## Putative transition state regulator Abh (abh) in Bacillus subtilis [P39758]

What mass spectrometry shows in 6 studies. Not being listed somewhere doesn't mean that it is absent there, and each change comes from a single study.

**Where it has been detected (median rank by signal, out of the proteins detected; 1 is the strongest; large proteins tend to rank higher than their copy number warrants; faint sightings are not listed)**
  cultured cells; no. 230 of 1700 (5 studies, 80 to 580)
  pellicle biofilm; no. 730 of 2500 (1 study)

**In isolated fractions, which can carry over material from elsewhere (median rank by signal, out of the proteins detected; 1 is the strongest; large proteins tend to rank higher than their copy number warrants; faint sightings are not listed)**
  cultured cells, soluble fraction; no. 56 of 1700 (1 study)

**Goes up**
  Bacillus subtilis strain 168 (KM0) cells grown in mineral salt medium | 75 g/L surfactin (10 min) vs untreated | 1.7x (n=3)
  Bacillus subtilis PY79 wild-type cells | 3% ethanol (60 min) vs untreated | 2.2x (n=3)
  Bacillus subtilis PY79 cells with clean deletion of rsbRA-rsbS and all other stressosome components | 3% ethanol (60 min) vs untreated, in stressosome deletion strain | 2.4x (n=3)
  Bacillus subtilis PY79 cells with stop codons in rsbRA and rsbS and deletion of other stressosome components | 3% ethanol (60 min) vs untreated, in rsbRA/rsbS stop-codon strain | 2.9x (n=3)
  Bacillus subtilis PY79 cells with stop codons in rsbRA and rsbS and deletion of other stressosome components vs Bacillus subtilis PY79 wild-type cells | rsbRA and rsbS stop codons with other stressosome component deletions vs wild type, untreated | 1.5x (n=3)

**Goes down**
  Bacillus subtilis 168 cells grown in LB | transition phase vs late exponential phase, wild type | 1.6x (n=4)
  Bacillus subtilis 168 cells grown in LB | ymcA deletion vs wild type, late exponential phase | 1.7x (n=4)